**Bos taurus Histone H3.1 (P68432)**

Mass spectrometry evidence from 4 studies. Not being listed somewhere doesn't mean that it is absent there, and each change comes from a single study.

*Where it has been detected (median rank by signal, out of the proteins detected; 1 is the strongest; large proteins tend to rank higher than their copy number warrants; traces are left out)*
* myoblasts	#6 of 4800 (1 study)
* cumulus cells	#9 of 2100 (1 study)
* long bone	#43 of 90 (1 study)
* rumen epithelium	#1100 of 3000 (1 study)